# RBM10 interaction partners purified from human HEK293T cells compared with EGFP alone

RBM10 is an RNA-binding protein that regulates alternative splicing and is frequently mutated in lung adenocarcinoma. EGFP-tagged RBM10 was expressed in HEK293T cells and purified with anti-GFP beads. Proteins co-purifying with it were compared with those captured from cells expressing EGFP alone, which shows nonspecific binding to the tag and beads.

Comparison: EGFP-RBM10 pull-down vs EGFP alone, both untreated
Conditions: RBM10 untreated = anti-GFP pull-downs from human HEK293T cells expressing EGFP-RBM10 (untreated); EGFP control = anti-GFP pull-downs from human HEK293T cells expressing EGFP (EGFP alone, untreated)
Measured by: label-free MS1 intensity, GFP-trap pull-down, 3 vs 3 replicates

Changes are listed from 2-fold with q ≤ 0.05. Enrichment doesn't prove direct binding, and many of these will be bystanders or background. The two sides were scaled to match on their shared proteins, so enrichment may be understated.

Of 566 proteins compared, 173 were enriched.

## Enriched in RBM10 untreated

| gene name | protein name | fold change | q |
| --- | --- | --- | --- |
| PRPF19 | Pre-mRNA-processing factor 19 | 3500x | 8e-06 |
| U2SURP | U2 snRNP-associated SURP motif-containing protein | 540x | 2e-08 |
| PTBP1 | Polypyrimidine tract-binding protein 1 | 460x | 1e-07 |
| PRPF8 | Pre-mRNA-processing-splicing factor 8 | 300x | 8e-07 |
| SF3B3 | Splicing factor 3B subunit 3 | 260x | 5e-07 |
| RBM10 | RNA-binding protein 10 | 200x | 5e-08 |
| EFTUD2 | 116 kDa U5 small nuclear ribonucleoprotein component | 170x | 1e-06 |
| EWSR1 | RNA-binding protein EWS | 90x | 5e-06 |
| DHX15 | ATP-dependent RNA helicase DHX15 | 52x | 3e-07 |
| SNRNP200 | U5 small nuclear ribonucleoprotein 200 kDa helicase | 44x | 4e-06 |
| SF3B1 | Splicing factor 3B subunit 1 | 43x | 6e-06 |
| HNRNPL | Heterogeneous nuclear ribonucleoprotein L | 41x | 3e-06 |
| KHDRBS1/KHDRBS2 | KH domain-containing, RNA-binding, signal transduction-associated protein 1 | 30x | 1e-06 |
| RPL30 | Large ribosomal subunit protein eL30 | 27x | 0.0001 |
| RPL6 | Large ribosomal subunit protein eL6 | 24x | 2e-06 |
| DDX17 | Probable ATP-dependent RNA helicase DDX17 | 24x | 5e-08 |
| HNRNPC | Heterogeneous nuclear ribonucleoproteins C1/C2 | 23x | 6e-06 |
| SNRPD2 | Small nuclear ribonucleoprotein Sm D2 | 19x | 2e-06 |
| NOP56 | Nucleolar protein 56 | 17x | 7e-05 |
| RPL23A | Large ribosomal subunit protein uL23 | 16x | 0.0001 |
| RPL27 | Large ribosomal subunit protein eL27 | 14x | 9e-05 |
| HNRNPM | Heterogeneous nuclear ribonucleoprotein M | 13x | 3e-05 |
| NOP58 | Nucleolar protein 58 | 12x | 2e-05 |
| TBL3 | Transducin beta-like protein 3 | 10x | 0.0002 |
| HSP90B1 | Endoplasmin | 10x | 0.0001 |
| RPL10A | Large ribosomal subunit protein uL1 | 9.9x | 0.0001 |
| SNRPD1 | Small nuclear ribonucleoprotein Sm D1 | 9.4x | 0.0007 |
| PGAM5 | Serine/threonine-protein phosphatase PGAM5, mitochondrial | 9.1x | 0.0001 |
| YTHDF2 | YTH domain-containing family protein 2 | 8.6x | 0.0005 |
| SNRPN/SNRPB | Small nuclear ribonucleoprotein-associated protein N | 8.6x | 6e-05 |
| IGF2BP1 | Insulin-like growth factor 2 mRNA-binding protein 1 | 8.1x | 0.0002 |
| DDX21 | Nucleolar RNA helicase 2 | 7.8x | 5e-05 |
| H1-4/H1-1 | Histone H1.4 | 7.3x | 0.0001 |
| SNRPF | Small nuclear ribonucleoprotein F | 7.1x | 0.0001 |
| RPS8 | Small ribosomal subunit protein eS8 | 7x | 3e-06 |
| NCL | Nucleolin | 6.8x | 0.003 |
| RPL13 | Large ribosomal subunit protein eL13 | 6.7x | 5e-05 |
| HNRNPD | Heterogeneous nuclear ribonucleoprotein D0 | 6.6x | 0.009 |
| RBM15 | RNA-binding protein 15 | 6.5x | 0.003 |
| SFPQ | Splicing factor, proline- and glutamine-rich | 6.5x | 0.0001 |
| DDX5 | Probable ATP-dependent RNA helicase DDX5 | 6.5x | 3e-06 |
| EMD | Emerin | 6.3x | 0.0001 |
| UTP4 | U3 small nucleolar RNA-associated protein 4 homolog | 6.1x | 0.002 |
| SNRPD3 | Small nuclear ribonucleoprotein Sm D3 | 6.1x | 5e-05 |
| ARCN1 | Coatomer subunit delta | 5.8x | 0.0001 |
| ZNF326 | DBIRD complex subunit ZNF326 | 5.7x | 0.008 |
| RUVBL1 | RuvB-like 1 | 5.5x | 0.0001 |
| RBM39 | RNA-binding protein 39 | 5.3x | 0.001 |
| RPL35A | Large ribosomal subunit protein eL33 | 5x | 0.0002 |
| LMNB1 | Lamin-B1 | 5x | 0.005 |
| PSMA7/PSMA8 | Proteasome subunit alpha type-7 | 4.8x | 0.004 |
| H4C1 | Histone H4 | 4.8x | 0.0006 |
| GTPBP4 | GTP-binding protein 4 | 4.8x | 0.001 |
| XAB2 | Pre-mRNA-splicing factor SYF1 | 4.6x | 0.001 |
| H3C15/H3-3A/H3C1/… | Histone H3.2 | 4.5x | 3e-06 |
| RPS24 | Small ribosomal subunit protein eS24 | 4.4x | 0.003 |
| NDUFA13 | NADH dehydrogenase [ubiquinone] 1 alpha subcomplex subunit 13 | 4.3x | 0.002 |
| CSE1L | Exportin-2 | 4.1x | 0.03 |
| CPSF4 | Cleavage and polyadenylation specificity factor subunit 4 | 4x | 0.03 |
| HNRNPF | Heterogeneous nuclear ribonucleoprotein F | 3.9x | 0.0005 |
| ATP1A1 | Sodium/potassium-transporting ATPase subunit alpha-1 | 3.9x | 0.002 |
| RBM14 | RNA-binding protein 14 | 3.8x | 3e-06 |
| IPO5 | Importin-5 | 3.7x | 0.02 |
| ELAVL1 | ELAV-like protein 1 | 3.7x | 0.0007 |
| RPL4 | Large ribosomal subunit protein uL4 | 3.7x | 1e-05 |
| SNRPA1 | U2 small nuclear ribonucleoprotein A' | 3.6x | 0.0008 |
| RPL14 | Large ribosomal subunit protein eL14 | 3.6x | 6e-05 |
| RPL7A | Large ribosomal subunit protein eL8 | 3.6x | 8e-06 |
| VDAC1 | Non-selective voltage-gated ion channel VDAC1 | 3.4x | 0.0001 |
| DDX1 | ATP-dependent RNA helicase DDX1 | 3.4x | 0.0004 |
| SMU1 | WD40 repeat-containing protein SMU1 | 3.4x | 0.01 |
| H2AC14/H2AC12/H2AJ/… | Histone H2A type 1-J | 3.3x | 0.001 |
| CPSF1 | Cleavage and polyadenylation specificity factor subunit 1 | 3.3x | 0.01 |
| HNRNPU | Heterogeneous nuclear ribonucleoprotein U | 3.3x | 0.0006 |
| EIF3D | Eukaryotic translation initiation factor 3 subunit D | 3.3x | 0.004 |
| MAD2L1 | Mitotic spindle assembly checkpoint protein MAD2A | 3.2x | 0.01 |
| DHX9 | ATP-dependent RNA helicase A | 3.2x | 0.002 |
| DDX3X | ATP-dependent RNA helicase DDX3X | 3.1x | 0.0001 |
| APRT | Adenine phosphoribosyltransferase | 3.1x | 0.004 |
| RPSA2/RPSA | Small ribosomal subunit protein uS2B | 3x | 0.02 |
| EIF3B | Eukaryotic translation initiation factor 3 subunit B | 3x | 0.02 |
| RTRAF | RNA transcription, translation and transport factor protein | 2.9x | 0.02 |
| CPSF6 | Cleavage and polyadenylation specificity factor subunit 6 | 2.9x | 0.03 |
| RPLP2 | Large ribosomal subunit protein P2 | 2.7x | 0.005 |
| RPL27A | Large ribosomal subunit protein uL15 | 2.7x | 0.007 |
| DNAJA3 | DnaJ homolog subfamily A member 3, mitochondrial | 2.7x | 0.003 |
| SNU13 | NHP2-like protein 1 | 2.7x | 0.001 |
| H2BC4 | Histone H2B type 1-C/E/F/G/I | 2.7x | 4e-05 |
| LRPPRC | Leucine-rich PPR motif-containing protein, mitochondrial | 2.6x | 0.02 |
| RPS13 | Small ribosomal subunit protein uS15 | 2.6x | 0.004 |
| PURA | Transcriptional activator protein Pur-alpha | 2.6x | 0.01 |
| RPL29 | Large ribosomal subunit protein eL29 | 2.5x | 0.05 |
| KPNB1 | Importin subunit beta-1 | 2.5x | 0.03 |
| XRCC5 | X-ray repair cross-complementing protein 5 | 2.5x | 0.004 |
| SND1 | Staphylococcal nuclease domain-containing protein 1 | 2.4x | 0.04 |
| RPL3 | Large ribosomal subunit protein uL3 | 2.3x | 0.004 |
| DHFR/DHFR2 | Dihydrofolate reductase | 2.3x | 0.007 |
| RPL24 | Large ribosomal subunit protein eL24 | 2.3x | 0.002 |
| HNRNPK | Heterogeneous nuclear ribonucleoprotein K | 2.3x | 0.05 |
| RPL18 | Large ribosomal subunit protein eL18 | 2.2x | 0.003 |
| UCK2 | Uridine-cytidine kinase 2 | 2.1x | 0.02 |
| GNL3 | Guanine nucleotide-binding protein-like 3 | 2.1x | 0.03 |
| UBL5 | Ubiquitin-like protein 5 | 2.1x | 0.007 |
| RPLP0P6/RPLP0 | Putative ribosomal protein uL10-like | 2.1x | 0.002 |

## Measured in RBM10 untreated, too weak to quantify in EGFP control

| gene | protein name | replicates detected |
| --- | --- | --- |
| PLRG1 | Pleiotropic regulator 1 | 3/3 |
| BCAS2 | Pre-mRNA-splicing factor SPF27 | 3/3 |
| WBP11 | WW domain-binding protein 11 | 3/3 |
| DPYSL5 | Dihydropyrimidinase-related protein 5 | 3/3 |
| SNW1 | SNW domain-containing protein 1 | 3/3 |
| MOV10 | Helicase MOV-10 | 3/3 |
| PTBP2 | Polypyrimidine tract-binding protein 2 | 3/3 |
| RPL34 | Large ribosomal subunit protein eL34 | 3/3 |
| TFIP11 | Tuftelin-interacting protein 11 | 3/3 |
| BUD31 | Protein BUD31 homolog | 3/3 |
| SF3B2 | Splicing factor 3B subunit 2 | 3/3 |
| PABPC4 | Polyadenylate-binding protein 4 | 3/3 |
| PQBP1 | Polyglutamine-binding protein 1 | 3/3 |
| PAXBP1 | PAX3- and PAX7-binding protein 1 | 3/3 |
| ZNF638 | Zinc finger protein 638 | 3/3 |
| RRP9 | U3 small nucleolar RNA-interacting protein 2 | 3/3 |
| SNRNP40 | U5 small nuclear ribonucleoprotein 40 kDa protein | 3/3 |
| RBM12 | RNA-binding protein 12 | 3/3 |
| MFAP1 | Microfibrillar-associated protein 1 | 3/3 |
| SF1 | Splicing factor 1 | 3/3 |
| SF3A1 | Splicing factor 3A subunit 1 | 3/3 |
| AP2M1 | AP-2 complex subunit mu | 3/3 |
| SF3B6 | Splicing factor 3B subunit 6 | 3/3 |
| NOP2 | 28S rRNA (cytosine(4447)-C(5))-methyltransferase | 3/3 |
| PPIL1 | Peptidyl-prolyl cis-trans isomerase-like 1 | 3/3 |
| YBX1 | Y-box-binding protein 1 | 3/3 |
| CWC15 | Spliceosome-associated protein CWC15 homolog | 3/3 |
| FUS | RNA-binding protein FUS | 3/3 |
| TCERG1 | Transcription elongation regulator 1 | 3/3 |
| CCAR1 | Cell division cycle and apoptosis regulator protein 1 | 3/3 |
| CENPV | Centromere protein V | 3/3 |
| SF3A3 | Splicing factor 3A subunit 3 | 3/3 |
| CPSF7 | Cleavage and polyadenylation specificity factor subunit 7 | 3/3 |
| DDX18 | ATP-dependent RNA helicase DDX18 | 3/3 |
| ZC3HAV1 | Zinc finger CCCH-type antiviral protein 1 | 3/3 |
| RBM12B | RNA-binding protein 12B | 3/3 |
| SNRPA | U1 small nuclear ribonucleoprotein A | 3/3 |
| FBXW11 | F-box/WD repeat-containing protein 11 | 3/3 |
| SNRNP70 | U1 small nuclear ribonucleoprotein 70 kDa | 3/3 |
| ILF3 | Interleukin enhancer-binding factor 3 | 3/3 |
| SAP18 | Histone deacetylase complex subunit SAP18 | 3/3 |
| WDR43 | WD repeat-containing protein 43 | 3/3 |
| RPS21 | Small ribosomal subunit protein eS21 | 3/3 |
| RPL36 | Large ribosomal subunit protein eL36 | 3/3 |
| HSPA4 | Heat shock 70 kDa protein 4 | 3/3 |
| ILF2 | Interleukin enhancer-binding factor 2 | 3/3 |
| IGF2BP3 | Insulin-like growth factor 2 mRNA-binding protein 3 | 3/3 |
| CFAP20 | Cilia- and flagella-associated protein 20 | 3/3 |
| NOL11 | Nucleolar protein 11 | 3/3 |
| WDR33 | pre-mRNA 3' end processing protein WDR33 | 3/3 |
| EIF3E | Eukaryotic translation initiation factor 3 subunit E | 3/3 |
| CLASRP | CLK4-associating serine/arginine rich protein | 3/3 |
| CAPRIN1 | Caprin-1 | 3/3 |
| CDC40 | Pre-mRNA-processing factor 17 | 3/3 |
| SF3A2 | Splicing factor 3A subunit 2 | 3/3 |
| TRA2A | Transformer-2 protein homolog alpha | 3/3 |
| CSNK2A1/CSNK2A3 | Casein kinase II subunit alpha | 3/3 |
| SRRM2 | Serine/arginine repetitive matrix protein 2 | 3/3 |
| CAPZA2 | F-actin-capping protein subunit alpha-2 | 3/3 |
| RRP1B | Ribosomal RNA processing protein 1 homolog B | 3/3 |
| H1-10 | Histone H1.10 | 3/3 |
| RBM4/RBM4B | RNA-binding protein 4 | 3/3 |
| TRIM28 | Transcription intermediary factor 1-beta | 3/3 |
| HNRNPA2B1 | Heterogeneous nuclear ribonucleoproteins A2/B1 | 3/3 |
| SON | Protein SON | 3/3 |
| RFC2 | Replication factor C subunit 2 | 3/3 |
| DDX23 | Probable ATP-dependent RNA helicase DDX23 | 3/3 |
| HNRNPR | Heterogeneous nuclear ribonucleoprotein R | 3/3 |
| HSPH1 | Heat shock protein 105 kDa | 3/3 |

Core spliceosome components dominate the enriched proteins, including U5 snRNP parts (PRPF8, EFTUD2, SNRNP200), SF3B subunits, and the PRPF19/NTC complex (PRPF19, PLRG1, BCAS2, SNW1, BUD31), alongside hnRNPs such as PTBP1 and HNRNPL. Ribosomal and nucleolar proteins also appear; these often co-purify with RNA-binding baits through shared RNA, so they need not be direct partners.